Title: Kelch domain-containing protein 8A (KLHDC8A) in Homo sapiens [Q8IYD2]

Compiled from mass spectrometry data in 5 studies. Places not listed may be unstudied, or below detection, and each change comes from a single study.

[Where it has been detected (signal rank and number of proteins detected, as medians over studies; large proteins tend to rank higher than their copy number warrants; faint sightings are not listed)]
iPSC-derived dopaminergic neurons; #6000 of 8800 (1 study)

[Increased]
day 1 vs day 0 of neuronal differentiation, in H9 human embryonic stem cells differentiating into induced neurons by NGN2 induction: 1.8-fold (n=2)
day 2 vs day 0 of neuronal differentiation, in H9 human embryonic stem cells differentiating into induced neurons by NGN2 induction: 2.5-fold (n=2)
day 4 vs day 0 of neuronal differentiation, in H9 human embryonic stem cells differentiating into induced neurons by NGN2 induction: 1.9-fold (n=2)
day 6 vs day 0 of neuronal differentiation, in H9 human embryonic stem cells differentiating into induced neurons by NGN2 induction: 4.7-fold (n=2); this study has 3 more such comparisons
day 7 of neuronal induction vs undifferentiated iPSCs, in human iPSC-derived cells carrying doxycycline-inducible NGN2, cultured feeder-free: quantified only in Day 7 neurons (n=3)
day 14 of neuronal induction vs undifferentiated iPSCs, in human iPSC-derived cells carrying doxycycline-inducible NGN2, cultured feeder-free: quantified only in Day 14 neurons (n=3)
day 3 of neuronal differentiation vs undifferentiated iPSCs, in human KOLF2.1J iPSCs differentiated into neurons in culture: quantified only in day 3 (n=5)
day 7 of neuronal differentiation vs undifferentiated iPSCs, in human KOLF2.1J iPSCs differentiated into neurons in culture: quantified only in day 7 (n=5)
day 10 of neuronal differentiation vs undifferentiated iPSCs, in human KOLF2.1J iPSCs differentiated into neurons in culture: quantified only in day 10 (n=5)
day 14 of neuronal differentiation vs undifferentiated iPSCs, in human KOLF2.1J iPSCs differentiated into neurons in culture: quantified only in day 14 (n=5)

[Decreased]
HSV-1 (MOI 1, 5 days) vs mock infection, in human iPSC-derived (KOLF2.1J) neurons differentiated for 21 days: quantified only in mock 5 d (n=3)